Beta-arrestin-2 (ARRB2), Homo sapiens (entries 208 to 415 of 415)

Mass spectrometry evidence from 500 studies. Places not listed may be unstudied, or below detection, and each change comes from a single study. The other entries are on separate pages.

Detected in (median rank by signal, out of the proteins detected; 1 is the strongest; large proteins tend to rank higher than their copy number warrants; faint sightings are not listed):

HepAD38 cells  rank 2900 of 4400 (1 study)
SW1463 cells  rank 4100 of 8600 (1 study)
IGROV1 cells  rank 3200 of 5200 (1 study)
tumor-associated macrophages  rank 3000 of 4700 (2 studies, 1700 to 4300)
KBM-7 cells  rank 3900 of 7500 (1 study)
stem cell-derived cerebral organoids  rank 3400 of 5600 (1 study)
U2OS cells  rank 4000 of 7700 (6 studies, 3000 to 4500)
PLB-985 cells  rank 3500 of 5900 (1 study)
Kasumi-1 cells  rank 3100 of 4500 (3 studies, 2800 to 3500)
SK-N-BE(2) cells (Homo sapiens with Human alphaherpesvirus 3)  rank 3400 of 5600 (1 study)
A2780 cells  rank 3600 of 6100 (2 studies, 3400 to 3800)
A673 cells  rank 3700 of 6300 (1 study)
left ventricle  rank 3800 of 6700 (2 studies, 3100 to 4400)
pluripotent stem cells  rank 3500 of 5600 (1 study)
iPSC-derived midbrain progenitor cells  rank 3800 of 6700 (1 study)
A549 cells (Homo sapiens with Influenza A virus)  rank 4300 of 8600 (3 studies, 2400 to 4600)
HMC3 cells  rank 4200 of 8100 (2 studies, 3900 to 4500)
brain organoids (Homo sapiens with Oropouche virus)  rank 3400 of 5200 (1 study)
SK-N-BE(2) cells  rank 3800 of 6600 (2 studies, 3300 to 4300)
HEK293T cells (Homo sapiens with Severe acute respiratory syndrome coronavirus 2)  rank 3400 of 5200 (1 study)
A549-ACE2 cells (Homo sapiens with Severe acute respiratory syndrome coronavirus 2)  rank 3600 of 5700 (2 studies, 3100 to 4000)
BT-474 cells  rank 4200 of 8000 (2 studies, 3400 to 5000)
A549-ACE2 cells  rank 3600 of 5700 (2 studies, 3100 to 4000)
white matter  rank 3900 of 6900 (1 study)
KG-1a cells  rank 3700 of 6000 (1 study)
SW480 cells  rank 4300 of 8200 (4 studies, 3300 to 4500)
CA1 region of hippocampus  rank 3500 of 5300 (1 study)
MOLM-13 cells  rank 3600 of 5800 (3 studies, 1600 to 5500)
MM.1S cells  rank 4200 of 7600 (2 studies, 4100 to 4200)
NCI-H2030 cells  rank 3800 of 6200 (1 study)
DLD-1 cells  rank 4600 of 8900 (3 studies, 4300 to 6400)
osteosarcoma cells  rank 4100 of 7100 (1 study)
iPSC-derived cardiomyocytes  rank 4500 of 8600 (2 studies, 4200 to 4900)
colorectal tumor  rank 4900 of 10000 (1 study)
SUM159PT cells  rank 3900 of 6400 (3 studies, 3200 to 4200)
UT-7 cells  rank 3800 of 5900 (1 study)
ML-2 cells  rank 3800 of 5800 (1 study)
ME-1 cells  rank 3800 of 5800 (1 study)
HEL cells  rank 3700 of 5500 (1 study)
synovial membrane  rank 4100 of 7000 (1 study)
MD55A3 cells  rank 4400 of 7700 (1 study)
A375 cells  rank 4500 of 8100 (3 studies, 3800 to 5000)
iPSC-derived dopaminergic neurons  rank 4700 of 8800 (1 study)
myocardium  rank 3900 of 6000 (1 study)
HFFF2 cells  rank 4100 of 6700 (1 study)
head and neck squamous cell carcinoma tumor  rank 4800 of 9200 (1 study)
TT cells  rank 4600 of 8100 (1 study)
cultured cancer cells  rank 4600 of 8300 (1 study)
BT-20 cells  rank 4600 of 8100 (1 study)
adrenal gland  rank 4300 of 6900 (2 studies, 4200 to 4400)
OV231 cells  rank 4400 of 7200 (1 study)
trophectoderm-like cells  rank 4800 of 8600 (1 study)
MCF-7 cells  rank 4600 of 8000 (7 studies, 3600 to 5800)
differentiated neural progenitor cells  rank 4000 of 5900 (1 study)
giant cell tumor of bone cells  rank 4400 of 7000 (1 study)
iPSC-derived cardiac cells  rank 4300 of 6800 (1 study)
LM2 cells  rank 4400 of 7100 (1 study)
2-cell embryo  rank 4100 of 6100 (1 study)
HaCaT cells (Homo sapiens with Human alphaherpesvirus 1)  rank 4300 of 6600 (1 study)
intestinal organoid monolayers (Homo sapiens with microbial community)  rank 4200 of 6300 (1 study)
KM12SM cells  rank 4300 of 6700 (1 study)
LX-2 cells  rank 4500 of 7300 (2 studies, 4300 to 4700)
cervical squamous cell carcinoma cells  rank 4200 of 6300 (1 study)
iPSC-derived neural cells  rank 4900 of 8300 (1 study)
cultured breast cell line  rank 4500 of 6900 (1 study)
jejunal enterocytes  rank 4200 of 6200 (1 study)
HT-1080 cells  rank 5000 of 8500 (2 studies, 4500 to 5500)
A549-hACE2 cells  rank 4500 of 6700 (1 study)
NCI-H1975 cells  rank 4900 of 7900 (1 study)
A549-hACE2 cells (Homo sapiens with Severe acute respiratory syndrome coronavirus 2)  rank 4500 of 6700 (1 study)
Hep3B2.1-7 cells  rank 4400 of 6600 (1 study)
PSN1 cells  rank 5200 of 8900 (1 study)
HaCaT cells  rank 4900 of 8100 (2 studies, 4500 to 5400)
K562 cells  rank 5000 of 8200 (4 studies, 4300 to 5200)
OPM-2 cells  rank 5000 of 8100 (1 study)
Huh7 cells  rank 5000 of 8200 (5 studies, 2900 to 5500)
BE(2)-C cells  rank 4800 of 7400 (1 study)
glioblastoma cells  rank 5200 of 8700 (2 studies, 4700 to 5800)
A-498 cells  rank 4800 of 7400 (1 study)
metastatic pancreatic ductal adenocarcinoma tumor  rank 4700 of 7000 (1 study)
LNCaP AI cells  rank 4600 of 6700 (1 study)
RC-K8 cells  rank 5000 of 7800 (1 study)
Ishikawa cells  rank 4700 of 6800 (1 study)
urothelial cells  rank 5000 of 7500 (1 study)
ovarian tumor  rank 5000 of 7700 (2 studies, 4400 to 5700)
urothelial cells (Homo sapiens with BK polyomavirus)  rank 5000 of 7500 (1 study)
MFM223 and MDA-MB-231 cells  rank 4900 of 6900 (1 study)
iPSC-derived astrocytes (Homo sapiens with JC polyomavirus)  rank 5100 of 7600 (1 study)
SK-MEL-2 cells  rank 5300 of 8000 (1 study)
HT-29 cells  rank 5700 of 9100 (3 studies, 3200 to 6100)
MCF7 and T47D cells  rank 5100 of 7400 (1 study)
PANC-1 cells  rank 5500 of 8600 (1 study)
SU.86.86 cells  rank 5300 of 7900 (1 study)
hippocampal graft (Homo sapiens with Mus musculus)  rank 5300 of 7600 (1 study)
LPS141 cells  rank 5500 of 8200 (1 study)
SK-MEL-28 cells  rank 6300 of 11000 (1 study)
MDA-MB-231 cells  rank 6000 of 9300 (5 studies, 2100 to 6700)
MDA-MB-468 cells  rank 6700 of 11000 (1 study)

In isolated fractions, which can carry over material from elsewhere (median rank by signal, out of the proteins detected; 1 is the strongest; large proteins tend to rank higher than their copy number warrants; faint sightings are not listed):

KE-37 cells, centrosomes  rank 650 of 3000 (1 study)
Jurkat cells, extracellular vesicles  rank 1300 of 4600 (1 study)

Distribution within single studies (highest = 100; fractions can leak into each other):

RKO cells 100, induced pluripotent stem cells 36, HT-29 cells 22
embryoid bodies 100, embryonic stem cells 87, foreskin fibroblasts 48
embryonic stem cells 100, embryoid bodies 79, foreskin fibroblasts 46
OCI-AML5 cells 100, U-937 cells 99, KG-1 cells 85, RS4;11 cells 77, down to MM1 cells 7
COG-LL-355h cells 100, TALL-104 cells 91, SEM cells 85, 380 cells 71, down to MN-60 cells 25
KYSE-270 cells 100, COR-L24 cells 89, TT cells 40, SU.86.86 cells 20
Jurkat cells 100, HEK293T cells 47, CAL-33 cells 22, SK-N-AS cells 8
stromal vascular fraction 100, white adipose tissue 17
HEK293T cells 100, HCT116 cells 97, U2OS cells 59, RPE1 cells 28
PH5CH hepatocytes 100, Hep3B cells 62, HepG2 cells 59, HuH-1 cells 47, down to SNU-182 cells 11
Jurkat cells 100, NCI-H2030 cells 50, SK-MEL-147 cells 48, BLM cells 45, down to K562 cells 11
PH5CH cells 100, PH5CM-LTb1 cells 99, Hep3B cells 62, HepG2 cells 59, down to SNU-182 cells 11
NOMO-1 cells 100, MOLM-16 cells 67, K562 cells 18

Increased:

24 h after induction vs uninduced, both DMSO vehicle — chromatin fraction of human BLaER1 cells — 3.1-fold (n=3)
7 days storage vs immediate processing, citrate tube — large extracellular vesicles isolated from blood plasma of healthy adults — quantified only in Citrate 7 d (n=3)
14 days of differentiation (PBS) vs undifferentiated — human neural stem cells differentiated in culture for 14 days vs human neural stem cells in culture — 1.8-fold (n=3)
5 µM FRB44 vs untreated — patient-derived GNS166 glioma stem cells cultured as adherent neural stem cell cultures — 1.6-fold (n=4)
14 days on 2D polystyrene vs day 0 — CD34-positive hematopoietic stem cells from mobilized peripheral blood of healthy donors, expanded in vitro — 1.6-fold (n=4)
14 days on 3D PDMS scaffolds vs day 0 — CD34-positive hematopoietic stem cells from mobilized peripheral blood of healthy donors, expanded in vitro — 1.7-fold (n=4)
sodium butyrate (0.5 mM, 5 days) vs undifferentiated — human HL-60 clone 15 cells — 1.5-fold (n=4)
day 1 vs day 0 of neuronal differentiation — H9 human embryonic stem cells differentiating into induced neurons by NGN2 induction — 1.3-fold (n=2)
day 2 vs day 0 of neuronal differentiation — H9 human embryonic stem cells differentiating into induced neurons by NGN2 induction — 1.9-fold (n=2)
day 4 vs day 0 of neuronal differentiation — H9 human embryonic stem cells differentiating into induced neurons by NGN2 induction — 1.9-fold (n=2)
day 6 vs day 0 of neuronal differentiation — H9 human embryonic stem cells differentiating into induced neurons by NGN2 induction — 2.1-fold (n=2); this study has 3 more such comparisons
day 7 of neuronal induction vs undifferentiated iPSCs — human iPSC-derived cells carrying doxycycline-inducible NGN2, cultured feeder-free — 4.1-fold (n=3)
day 14 of neuronal induction vs undifferentiated iPSCs — human iPSC-derived cells carrying doxycycline-inducible NGN2, cultured feeder-free — 4.1-fold (n=3)
iPSC 201B7 vs parental dermal fibroblasts — human induced pluripotent stem cells 201B7 vs human dermal fibroblasts HDF1388 in culture — quantified only in iPSC (n=3)
day 7 of neuronal differentiation vs undifferentiated iPSCs — human KOLF2.1J iPSCs differentiated into neurons in culture — 2.1-fold (n=5)
day 10 of neuronal differentiation vs undifferentiated iPSCs — human KOLF2.1J iPSCs differentiated into neurons in culture — 2.2-fold (n=5)
day 14 of neuronal differentiation vs undifferentiated iPSCs — human KOLF2.1J iPSCs differentiated into neurons in culture — 2-fold (n=5)
day 21 of neuronal differentiation vs undifferentiated iPSCs — human KOLF2.1J iPSCs differentiated into neurons in culture — 2-fold (n=5)
apical-out suspension culture vs Matrigel culture, both in differentiation medium for 6 days — human jejunal enteroids derived from adult stem cells — 3.7-fold (n=4)
chronic BRAF-inhibitor resistant vs parental, both DMSO-treated — human K029A melanoma cells — 1.9-fold (n=3)
day 15 of differentiation vs day 0, wild type — human LUHMES cells differentiated towards neurons in culture — 2.6-fold (n=3)
transformed M1B26 cells vs MCF10A cells — FACS-sorted green-labelled human M1B26 cells (transformed MCF10A derivative) vs FACS-sorted red-labelled human MCF10A breast epithelial cells — 1.6-fold (n=5)
periprosthetic joint infection vs non-infectious arthroplasty failure — sonicate fluid from arthroplasty components removed at revision surgery from people — 4.8-fold (n=24)
Semliki Forest virus infection vs mock — human THP-1 cells — 1.6-fold (n=4)
PMA-differentiated M0 macrophages vs undifferentiated THP-1 monocytes — PMA-differentiated human THP-1 macrophages vs human THP-1 cells — 2-fold (n=3)
32 °C vs 37 °C in CPSF6 knockdown cells — human U-2 OS osteosarcoma cells — 1.8-fold (n=4)

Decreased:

dexamethasone (1 µM, 48 h) vs untreated — human A549 lung adenocarcinoma cells — 1.5-fold (n=4)
adrenocortical tumour vs normal adrenal tissue — adrenal gland tissue from children — 1.7-fold (n=32)
EBV infection (2 days) vs uninfected — primary B cells isolated from human peripheral blood and cultured — 1.4-fold (n=3)
EBV infection (7 days) vs uninfected — primary B cells isolated from human peripheral blood and cultured — 1.3-fold (n=3)
EBV infection (14 days) vs uninfected — primary B cells isolated from human peripheral blood and cultured — 1.8-fold (n=3)
EBV infection (28 days) vs uninfected — primary B cells isolated from human peripheral blood and cultured — 2.3-fold (n=3)
ML-792 (SUMOi) vs DMSO, 24 h after induction — chromatin fraction of human BLaER1 cells — 2.1-fold (n=3)
FBL knockdown vs scrambled control, 96 h — cultured human cells — 1.4-fold (n=3)
auxin-induced UPF1 depletion (24 h) vs DMSO — human HCT116 cells with auxin-inducible degron-tagged UPF1 — 1.5-fold (n=4)
MRPS31 knockout vs wild type — human HEK293 cells — 1.5-fold (n=4)
chronic heat stress 39 °C for 1 day vs 37 °C, wild type — human HEK293T cells — 1.6-fold (n=3)
venetoclax-azacitidine resistant subline vs parental — human HL-60 acute myeloid leukemia cells — 2.1-fold (n=4)
PHD2 and GSTP1 double knockout vs control — human HT29 colorectal cancer cells — 1.9-fold (n=3)
replicative senescent vs proliferative — NP-40-insoluble fraction of human IMR90 lung fibroblasts — 1.8-fold (n=4)
replicative senescent vs proliferative, both ATP-supplemented — NP-40-insoluble fraction of human IMR90 lung fibroblasts — 1.7-fold (n=4)
replicative senescent vs proliferative — total lysate of human IMR90 lung fibroblasts — 2-fold (n=4)
Inflachromene (5 days) vs untreated — proliferative early-passage human IMR90 lung fibroblasts — 2.4-fold (n=3)
replicative senescence vs proliferative cells — human IMR90 lung fibroblasts — 1.8-fold (n=4)
replicative senescence vs proliferative — human IMR90 lung fibroblasts — 2-fold (n=4)
replicative senescence vs proliferative, both treated with 8 uM Bortezomib for 4 h — human IMR90 lung fibroblasts — 2.5-fold (n=4)
induced hepatocytes vs iPSCs, both control — induced hepatocytes differentiated from human iPSCs in culture vs human induced pluripotent stem cells — 2.9-fold (n=5)
iPSC-derived endothelial cells (day 21) vs undifferentiated iPSCs — human iPSC-derived endothelial cells vs human induced pluripotent stem cells — 4-fold (n=3)
day 17 of differentiation vs day 0 — human induced pluripotent stem cells differentiated into keratinocytes in culture — 3.3-fold (n=5)
M1 macrophages vs monocytes — monocyte-derived myeloid cells from healthy human blood donors vs monocytes from healthy human blood donors — 1.6-fold (n=3)
long-term estrogen-deprived (LTED) vs parental, both serum-starved and unstimulated — human MCF7 breast cancer cells — 1.7-fold (n=3)
long-term estrogen-deprived (LTED) cells in their own estrogen-free medium vs parental cells in normal medium — human MCF7 breast cancer cells — 2-fold (n=3)
tamoxifen-resistant (TAMR) cells with 4-hydroxytamoxifen vs parental cells in normal medium — human MCF7 breast cancer cells — 1.6-fold (n=3)
long-term estrogen deprivation vs parental regular medium — human MCF7 breast cancer cells — 1.9-fold (n=3)
doxycycline-induced CTTN knockdown vs uninduced — Mel-167 circulating melanoma tumor cell line with doxycycline-inducible CTTN shRNA — 1.7-fold (n=3)
PMA (96 h) vs untreated — human MO3.13 oligodendroglial cell line — 1.5-fold (n=3)
100 nM crenolanib vs DMSO control — extracellular vesicles secreted by human MOLM-14 acute myeloid leukemia cells — 1.9-fold (n=3)
10 nM crenolanib plus 50 nM HPI-1 vs DMSO control — extracellular vesicles secreted by human MOLM-14 acute myeloid leukemia cells — 1.7-fold (n=3)
day 59 duct-like organoids vs day 13 pancreatic progenitors — pancreatic cells differentiated in vitro from human embryonic stem cell line HUES8 — 1.4-fold (n=3)
doxycycline-induced EWSR1-FLI1 knockdown vs untreated — human RD-ES Ewing sarcoma cells with doxycycline-inducible EWSR1-FLI1 shRNA — 2.1-fold (n=3)
retinoic acid (7 days) vs vehicle — human SH-SY5Y neuroblastoma cells — quantified only in vehicle 7 d (n=3)
FT671 vs DMSO, undifferentiated — human SH-SY5Y neuroblastoma cells — 6.5-fold (n=3)
primary ciliary dyskinesia vs cystic fibrosis before therapy — sputum of adults and adolescents — 1.7-fold (n=29)
chronic vs acute stimulation at day 6 — in vitro stimulated primary human T cells — 1.6-fold (n=3)
chronic vs acute stimulation at day 8 — in vitro stimulated primary human T cells — 1.9-fold (n=3)
2% DMSO vs N2B27 medium without DMSO — human naive pluripotent stem cells differentiated in 2D culture toward trophectoderm — 3.1-fold
temozolomide for 6 days vs untreated — human U251 glioblastoma cells under continuous temozolomide treatment — 1.6-fold (n=5)
etoposide-resistant WERI-ETOR vs parental WERI-RB1 — human WERI-RB1 retinoblastoma cells — 1.5-fold (n=5)

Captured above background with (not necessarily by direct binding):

nanoparticle set A enrichment vs no nanoparticles — human cerebrospinal fluid peptides in the flow-through of mixed-mode anion exchange glycopeptide enrichment — quantified only in Nanoparticle A (n=2)
FLAG-SMG5 pull-down vs FLAG control — anti-FLAG pull-downs from doxycycline-induced human Flp-In T-REx 293 stable cell lines — quantified only in SMG5 bait (n=4)
FLAG-SMG5 1-853 pull-down vs FLAG control — anti-FLAG pull-downs from doxycycline-induced human Flp-In T-REx 293 stable cell lines — quantified only in SMG5 1-853 bait (n=4)
EPHB6-BirA*-FLAG pull-down vs YFP-BirA*-FLAG control — streptavidin pull-downs from human Flp-In T-REx HEK293 cells expressing BirA* fusion proteins, treated with tetracycline and biotin — quantified only in EPHB6 bait (n=3)
DOR-APEX2 pull-down vs cytoplasmic GFP-APEX2 pull-down, both with non-targeting siRNA — streptavidin pull-downs of APEX2-biotinylated proteins from human HEK293 Flp-In cells — 2.1-fold (n=3)
GlcNAz labeling vs no GlcNAz — GlcNAz click-chemistry pull-downs from human HEK293T cells — 4.3-fold (n=3)
BirA*-LSD1 pull-down vs BirA*-NLS — streptavidin pull-downs from human HEK293T cells transiently expressing BirA* fusion proteins — quantified only in LSD1 bait (n=3)
HDAC1-BirA* pull-down vs BirA*-NLS — streptavidin pull-downs from human HEK293T cells transiently expressing BirA* fusion proteins — quantified only in HDAC1 bait (n=3)
BirA*-CoREST1 pull-down vs BirA*-NLS — streptavidin pull-downs from human HEK293T cells transiently expressing BirA* fusion proteins — quantified only in CoREST1 bait (n=3)
BirA*-PHF21A pull-down vs BirA*-NLS — streptavidin pull-downs from human HEK293T cells transiently expressing BirA* fusion proteins — quantified only in PHF21A bait (n=3)
EPHA2-BirA*-FLAG BioID vs YFP-BirA*-FLAG control — streptavidin pull-downs from human HEK293 T-REx cells expressing BirA*-FLAG fusions, induced with tetracycline and treated with biotin — quantified only in EPHA2 BioID (n=3)
TwinStrep-CCT1 pull-down vs mock translation — StrepTactin pull-downs from in vitro translation reactions in rabbit reticulocyte lysate — quantified only in CCT1 bait (n=3)

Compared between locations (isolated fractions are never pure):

immune-enriched vs tumor-enriched cellular neighborhood — archival FFPE triple-negative breast cancer tissue, laser-microdissected cellular neighborhoods — 5.5-fold higher (n=4)
nucleus vs cytoplasm in mock-infected cells — Homo sapiens cultured cells — 5.7-fold higher (n=4)
foreskin fibroblasts vs H9 embryonic stem cells — Homo sapiens — 1.8-fold lower (n=3)
foreskin fibroblasts vs HS980 embryonic stem cells — Homo sapiens — 2.1-fold lower (n=3)
immortalized HCMEC/D3 cells vs primary HBMVEC — Homo sapiens — 2.8-fold higher (n=3)
nuclear fraction vs cytoplasmic fraction — Homo sapiens HEK293F cells — 1.7-fold lower (n=4)
HepG2 cells vs PH5CH hepatocytes — Homo sapiens — 1.7-fold lower (n=3)
HLE cells vs PH5CH hepatocytes — Homo sapiens — 3.6-fold lower (n=3)
HUVECs vs iPSCs — Homo sapiens — 7.7-fold lower (n=3)
monocytes vs CD8+ T cells — Homo sapiens — 4.2-fold higher (n=4)
hSYN1::dTomato+ neurons vs SOX2::EGFP+ progenitors at day 40 — Homo sapiens — 1.5-fold lower (n=3)
RKO cells vs iPSCs — Homo sapiens — 2.7-fold higher (n=3)
whole adipose tissue vs stromal vascular fraction — Homo sapiens — 5.3-fold lower (n=7)

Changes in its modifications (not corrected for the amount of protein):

K158 acetylation (P32121): HDAC3 knockout with catalytically inactive HDAC3 vs wild type — human HAP1 cells — 1.6-fold lower (n=3)
Y404 phosphorylation (P32121): 30 min anti-IgM stimulation vs unstimulated, both with DMSO solvent — human BL-2 Burkitt lymphoma cells — 6.6-fold higher (n=2)